Title: Proteome of Cupriavidus necator H16 strain 2071 grown on H2 and O2 at 0.05% CO2 (rows 1–245 of 1967)

Cupriavidus necator H16 is a soil bacterium that can grow lithoautotrophically, oxidising hydrogen with oxygen for energy and fixing CO2 through the Calvin–Benson–Bassham cycle with the enzyme Rubisco. Strain 2071 is one of the engineered strains from a study of how inorganic carbon uptake, carbonic anhydrases and Rubisco variants support autotrophic growth. Here whole cells were harvested after 48 h in sealed bottles under H2, O2 and a near-ambient 0.05% CO2.

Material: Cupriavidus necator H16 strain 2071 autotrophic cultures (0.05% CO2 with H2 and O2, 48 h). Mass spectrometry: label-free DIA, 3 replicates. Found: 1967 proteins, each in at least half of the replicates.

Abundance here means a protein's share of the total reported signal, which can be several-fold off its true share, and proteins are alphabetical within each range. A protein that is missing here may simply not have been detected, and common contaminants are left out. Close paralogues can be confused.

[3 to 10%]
gene_name	protein_name
cbbL2	Ribulose bisphosphate carboxylase large chain, plasmid
groEL	Chaperonin GroEL

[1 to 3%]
symbol	description
cbbAP	Fructose-bisphosphate aldolase, plasmid
cbbGP	Glyceraldehyde-3-phosphate dehydrogenase, plasmid
cbbS	Ribulose bisphosphate carboxylase small subunit, plasmid
cfxP	Phosphoribulokinase, chromosomal
clpC2	ATP-dependent protease Clp, ATPase subunit
fbp3	Fructose-1,6-bisphosphatase class 1 3
tuf1	Elongation factor Tu

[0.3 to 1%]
gene	description
acnA	Aconitate hydratase
atpA	ATP synthase subunit alpha
atpD	ATP synthase subunit beta
cbbAC	Fructose-bisphosphate aldolase, chromosomal
cbbKC	Phosphoglycerate kinase, chromosomal
cbbKP	Phosphoglycerate kinase, plasmid
cbbTC	Transketolase, chromosomal
cbxXC	Protein CbxX, chromosomal
dnaK	Chaperone protein DnaK
fusA	Elongation factor G
gapA	Glyceraldehyde-3-phosphate dehydrogenase
gdhA1	Glutamate dehydrogenase
H16_A0472	ABC-type transporter, periplasmic component: PAAT family
H16_A0788	Outer membrane protein or related peptidoglycan-associated (Lipo)protein
H16_A3178	Probable histone H1-like protein (Alanine/lysin-rich protein)
H16_A3402	Outer membrane protein (Porin)
H16_B1248	Bacterial DNA-binding protein, histone-like
hoxF	NAD-reducing hydrogenase HoxS subunit alpha
hoxH	NAD-reducing hydrogenase HoxS subunit beta
maeB	Malic enzyme (NADP)
mdh	Malate dehydrogenase
metE	5-methyltetrahydropteroyltriglutamate--homocysteine methyltransferase
narG	Nitrate reductase (quinone)
odhA	2-oxoglutarate dehydrogenase E1 component
pdhA	Pyruvate dehydrogenase E1 component
phaA	Acetyl-CoA acetyltransferase
pnp	Polyribonucleotide nucleotidyltransferase
ppsA	Phosphoenolpyruvate synthase
rplA	Large ribosomal subunit protein uL1
rplB	Large ribosomal subunit protein uL2
rpoA	DNA-directed RNA polymerase subunit alpha
rpoB	DNA-directed RNA polymerase subunit beta
rpoC	DNA-directed RNA polymerase subunit beta'
rpsA	30S ribosomal protein S1
rpsC	Small ribosomal subunit protein uS3
sucC	Succinate--CoA ligase [ADP-forming] subunit beta

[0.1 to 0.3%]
gene	name
accC2	Biotin carboxylase
aceB	Malate synthase
acnB	Aconitate hydratase B
acsA	Acetyl-coenzyme A synthetase
ahcY	Adenosylhomocysteinase
alaS	Alanine--tRNA ligase
ansA	Glutaminase-asparaginase (Amidohydrolase)
argG	Argininosuccinate synthase
aspS	Aspartate--tRNA(Asp/Asn) ligase
bamA	Outer membrane protein assembly factor BamA
bktB	Beta-ketothiolase BktB
btuB	Outer membrane cobalamin receptor, TonB dependent(BtuB)
cafA2	Ribonuclease E
carB2	Carbamoyl-phosphate synthase large chain
cbbB	Formate dehydrogenase, alpha chain
cbbL1	Ribulose bisphosphate carboxylase large chain, chromosomal
cbbTP	Transketolase, plasmid
cbbYC	Protein CbbY, chromosomal
cisY	Citrate synthase
clpA	ATP-dependent protease Clp, ATPase subunit
clpB1	Chaperone protein ClpB
copA	Copper resistance protein A, multi-copper oxidase
cpaF2	Flp pilus assembly ATPase CpaF
dapD	2,3,4,5-tetrahydropyridine-2,6-dicarboxylate N-succinyltransferase
dppA1b	ABC-type transporter, periplasmic component: PepT family
eno	Enolase
fabI1	Enoyl-[acyl-carrier-protein] reductase
fba	Fructose-1,6-bisphosphate aldolase
fbp2	Fructose-1,6-bisphosphatase class 1 2
fdoG	Formate dehydrogenase alpha subunit
fixA	Electron transfer flavoprotein beta-subunit
ftsA	Cell division protein FtsA
fumA	Fumarate hydratase class I
gabD4	Succinate-semialdehyde dehydrogenase (NADP+)
gcvP	Glycine dehydrogenase (decarboxylating)
gcvT	Aminomethyltransferase
glmS	Glutamine--fructose-6-phosphate aminotransferase [isomerizing]
glnA1	Glutamine synthetase
gltB1	Glutamate synthase
glyA	Serine hydroxymethyltransferase
gmd	GDP-mannose 4,6-dehydratase
groES	Co-chaperonin GroES
guaA	GMP synthase [glutamine-hydrolyzing]
guaB	Inosine-5'-monophosphate dehydrogenase
gudB	Glutamate dehydrogenase
gyrA	DNA gyrase subunit A
gyrB	DNA gyrase subunit B
H16_A0083	Outer membrane protein (Porin)
H16_A0085	Septum site-determining protein MinD
H16_A0495	Ysc84 domain-containing protein
H16_A0533	Universal stress protein, UspA family
H16_A0935	ABC-type transporter, periplasmic component
H16_A1205	Outer membrane protein assembly factor BamC
H16_A1460	Alkyl hydroperoxide reductase C
H16_A1499	Peptidyl-prolyl cis-trans isomerase
H16_A1919	Putative Lactaldehyde dehydrogenase
H16_A2944	Outer membrane protein peptidoglycan-associated(Lipo)proteins
H16_A3108	Metalloregulation DNA-binding stress protein
H16_A3188	Hypothetical membrane spanning protein
H16_A3284	Outer membrane protein (Porin)
H16_A3298	ABC-type transporter, periplasmic component: PepT family
H16_A3598	Glyoxylate carboligase
H16_A3600	2-Hydroxy-3-oxopropionate reductase
H16_A3630	ABC-type transporter, periplasmic component: HAAT family
H16_A3660	ABC-type transporter, periplasmic component
H16_A3688	Extracytoplasmic solute receptor protein
H16_A3718	Probable extra-cytoplasmic solute receptor,putative component of transport system, tripartite tricarboxylate transport (TTT) family
H16_A3731	Outer membrane efflux protein
hmp	Flavohemoprotein
hoxG	Uptake hydrogenase large subunit
hoxI	Cyclic nucleotide-binding domain-containing protein
hoxU	NAD-reducing hydrogenase HoxS subunit gamma
hpd	4-Hydroxyphenylpyruvate dioxygenase
hslU	ATP-dependent protease ATPase subunit HslU
htpG	Chaperone protein HtpG
hupB2	DNA-binding protein HU family
hupB3	DNA-binding protein HU family
icd1	Isocitrate dehydrogenase
icd2	Isocitrate dehydrogenase
ileS	Isoleucine--tRNA ligase
ilvB	Acetolactate synthase
ilvC	Ketol-acid reductoisomerase (NADP(+))
infB	Translation initiation factor IF-2
katE1	Catalase
ldcC	Arginine/lysine/ornithine decarboxylase
livK2	ABC-type transporter, periplasmic component: HAAT family
lon	Lon protease
maeA	Malic enzyme (NAD-binding)
metG	Methionine--tRNA ligase
mmsA3	Methylmalonate-semialdehyde dehydrogenase
narH	Respiratory nitrate reductase subunit
nosZ	Nitrous-oxide reductase
nrdA	Ribonucleoside-diphosphate reductase
nuoD	NADH-quinone oxidoreductase subunit D
nuoG	NADH-quinone oxidoreductase
nusA	Transcription termination/antitermination protein NusA
odhL	Dihydrolipoyl dehydrogenase
opcL	Peptidoglycan-associated protein
pcnB	Poly(A) polymerase I
pdhB	Dihydrolipoyllysine-residue acetyltransferase component of pyruvate dehydrogenase complex
pdhL	Dihydrolipoyl dehydrogenase
pdxH	Pyridoxine/pyridoxamine 5'-phosphate oxidase
pepA	Probable cytosol aminopeptidase
pepck	Phosphoenolpyruvate carboxykinase
pepN	Aminopeptidase N
phaB	Acetoacetyl-CoA reductase
pheT	Phenylalanine--tRNA ligase beta subunit
PHG028	Putative TonB-dependent outer membrane receptor
porG	Pyruvate-flavodoxin oxidoreductase
ppc	Phosphoenolpyruvate carboxylase
prkA	Serine protein kinase
proS	Proline--tRNA ligase
prsA	Ribose-phosphate pyrophosphokinase
purA	Adenylosuccinate synthetase
purB	Adenylosuccinate lyase
purD	Phosphoribosylamine--glycine ligase
purH	Bifunctional purine biosynthesis protein PurH
purL	Phosphoribosylformylglycinamidine synthase
pyk3	Pyruvate kinase
pyrG	CTP synthase
qcrC	Ubiquinol-cytochrome c reductase, cytochrome c1
recA	Protein RecA
rho	Transcription termination factor Rho
rplC	Large ribosomal subunit protein uL3
rplD	Large ribosomal subunit protein uL4
rplE	Large ribosomal subunit protein uL5
rplF	Large ribosomal subunit protein uL6
rplJ	Large ribosomal subunit protein uL10
rplN	Large ribosomal subunit protein uL14
rplO	Large ribosomal subunit protein uL15
rplS	Large ribosomal subunit protein bL19
rplW	Large ribosomal subunit protein uL23
rpsB	Small ribosomal subunit protein uS2
rpsD	Small ribosomal subunit protein uS4
rpsE	Small ribosomal subunit protein uS5
rpsG	Small ribosomal subunit protein uS7
rpsH	Small ribosomal subunit protein uS8
rpsI	Small ribosomal subunit protein uS9
rpsK	Small ribosomal subunit protein uS11
rpsL	Small ribosomal subunit protein uS12
rpsM	Small ribosomal subunit protein uS13
sdhA	Succinate dehydrogenase flavoprotein subunit
secA	Protein translocase subunit SecA
sodA	Superoxide dismutase
sucB	Dihydrolipoyllysine-residue succinyltransferase component of 2-oxoglutarate dehydrogenase complex
sucD	Succinate--CoA ligase
tex	Transcriptional accessory protein
tig	Trigger factor
tktA	Transketolase
tsf	Elongation factor Ts
tyrB1	Aminotransferase
tyrS	Tyrosine--tRNA ligase
uvrA2	Excinuclease ABC, ATPase subunit (A2)
vacB	Ribonuclease R
valS	Valine--tRNA ligase

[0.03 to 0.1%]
gene	protein_name
accC1	Biotin carboxylase
adh	Alcohol dehydrogenase
adk	Adenylate kinase
argD	Acetylornithine aminotransferase
argJ	Arginine biosynthesis bifunctional protein ArgJ
atpG	ATP synthase gamma chain
cbbGC	Glyceraldehyde-3-phosphate dehydrogenase, chromosomal
ctaC	Cytochrome c oxidase subunit 2
dcp	Oligopeptidase A
dnaN	Beta sliding clamp
efp	Elongation factor P
ettA	Energy-dependent translational throttle protein EttA
fixB	Electron transfer flavoprotein alpha subunit
fixC	Electron transfer flavoprotein-ubiquinone oxidoreductase
gabD3	Succinate-semialdehyde dehydrogenase (NADP+)
glnS	Glutamine--tRNA ligase
glpCD	Dehydrogenase (FAD/FMN-containing) and Fe-S oxidoreductase (Two domain protein)
glyS	Glycine--tRNA ligase beta subunit
H16_A0170	Acetyl-CoA acetyltransferase
H16_A0496	DUF5666 domain-containing protein
H16_A0816	Acyl-CoA dehydrogenase
H16_A0946	Rick_17kDa_Anti domain-containing protein
H16_A1046	Putative Zn-dependent oxidoreductase
H16_A1331	Succinyl-CoA:3-ketoacid-coenzyme A transferase subunit A
H16_A2330	ABC-type transporter, periplasmic component: CUT1 family
H16_A2383	ABC-type transporter, periplasmic component
H16_A2592	Ferredoxin--NADP reductase 2
H16_A2896	NAD dependent sugar epimerase
H16_B0794	Extracytoplasmic solute receptor protein
H16_B1980	Indolepyruvate ferredoxin oxidoreductase
hflC1	Protein HflC
hypB	Hydrogenase maturation factor HypB
ilvD	Dihydroxy-acid dehydratase
lysC	Aspartokinase
metY2	O-Acetylhomoserine sulfhydrylase
nuoF	NADH-quinone oxidoreductase subunit F
ppiB	Peptidyl-prolyl cis-trans isomerase
pyrB	Aspartate carbamoyltransferase catalytic subunit
rplK	Large ribosomal subunit protein uL11
rplR	Large ribosomal subunit protein uL18
sdhB	Succinate dehydrogenase iron-sulfur subunit
sspA	Stringent starvation protein A (Glutathione S-transferase)
tldD	Microcin-processing peptidase 2
topB	DNA topoisomerase
typA	50S ribosomal subunit assembly factor BipA

The plasmid-encoded Rubisco large subunit leads the list, and the small subunit is third behind GroEL. Other Calvin cycle enzymes such as aldolase, glyceraldehyde-3-phosphate dehydrogenase, phosphoribulokinase and fructose-1,6-bisphosphatase follow. Subunits of the soluble NAD-reducing hydrogenase (HoxF, HoxH) are also among the abundant proteins, as expected for growth on hydrogen.